# Akr1d1 (Aldo-keto reductase family 1 member D1), Mus musculus

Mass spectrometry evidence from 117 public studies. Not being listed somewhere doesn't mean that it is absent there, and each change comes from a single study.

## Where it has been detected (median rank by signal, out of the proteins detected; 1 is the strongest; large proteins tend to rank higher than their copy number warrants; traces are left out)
- liver	no. 350 of 4400 (98 studies, middle half 200 to 570)
- primary hepatocytes	no. 990 of 4900 (2 studies, 500 to 1500)
- induced regulatory T cells	no. 1300 of 3800 (1 study)
- hepatocytes	no. 1700 of 5300 (4 studies, 210 to 2300)
- kidney glomerulus	no. 2900 of 8800 (1 study)
- visceral adipose tissue	no. 3100 of 6400 (2 studies, 1300 to 4900)
- quadriceps muscle	no. 2500 of 4000 (1 study)
- subcutaneous adipose tissue	no. 3400 of 6200 (2 studies, 2400 to 4500)
- liver sinusoidal endothelial cells	no. 4000 of 6500 (1 study)
- embryonic fibroblasts	no. 6000 of 8800 (1 study)

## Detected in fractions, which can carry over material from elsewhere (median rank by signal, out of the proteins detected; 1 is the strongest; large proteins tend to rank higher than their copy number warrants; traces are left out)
- liver, cytoplasm	no. 210 of 6600 (1 study)
- liver, nuclear extract	no. 500 of 6500 (1 study)
- liver, post-nuclear supernatant	no. 490 of 3800 (1 study)
- primary hepatocytes, culture medium	no. 510 of 2900 (1 study)
- liver, extracellular vesicles	no. 360 of 1400 (1 study)
- liver, membranes	no. 670 of 3500 (1 study)
- liver, extracellular matrix	no. 680 of 2800 (1 study)
- primary hepatocytes, insoluble fraction	no. 610 of 2200 (1 study)

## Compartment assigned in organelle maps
- cytoplasm	liver

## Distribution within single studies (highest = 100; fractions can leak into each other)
- liver 100, kidney 13, brain 10
- liver 100, brain 13, kidney 6
- liver 100

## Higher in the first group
- Acly shRNA knockdown vs control — mouse C3H10T1/2 cells — 1.8× (n=3)
- NPLC0393 vs no NPLC0393, both with CCl4 — liver of male C57BL/6 mice — 1.6× (n=3)
- 4 weeks vs 1 week of age — liver of C57BL/6J mice — 1.8× (n=10)
- Mov10l1 conditional knockout vs littermate control — testes of adult mice — 1.6× (n=5)

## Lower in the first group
- DEN-induced tumor vs saline-treated liver — mitochondria isolated from liver of adult C3H/HeJ mice — 6× (n=8)
- DEN-induced tumor vs nontumor tissue of DEN-treated mice — mitochondria isolated from liver of adult C3H/HeJ mice — 3.3× (n=9)
- CDAHFD vs regular chow — liver of mice — 1.6× (n=6)
- CCl4 vs olive oil control — liver of male C57BL/6 mice — 1.6× (n=3)
- hepatocyte Tsc1 knockout with RagA GTP vs wild type — livers of adult female mice after 24 h fasting — 1.4× (n=4)
- Suox knockout vs wild type — liver of mice — 1.7× (n=5)
- liver-specific Lonp1 knockout vs wild type — liver of mice — 2.7× (n=3)

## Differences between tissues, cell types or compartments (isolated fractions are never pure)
- kidney vs brain — Mus musculus — 2× lower (n=2)
- kidney vs liver, ZT4 — Mus musculus nuclear extract — 9.4× lower (n=3)
- kidney vs liver, ZT7 — Mus musculus nuclear extract — 37× lower (n=3)
- kidney vs liver, ZT10 — Mus musculus nuclear extract — 2× lower (n=3)
- liver vs brain — Mus musculus — 10× higher (n=2)
- liver vs brain — Mus musculus — 7.7× higher (n=2)
- lung vs liver — Mus musculus membranes — quantified only in Liver untreated (n=3)
- lung vs liver, ZT7 — Mus musculus nuclear extract — quantified only in Liver ZT7 (n=3)
- lung vs liver, ZT10 — Mus musculus nuclear extract — quantified only in Liver ZT10 (n=3)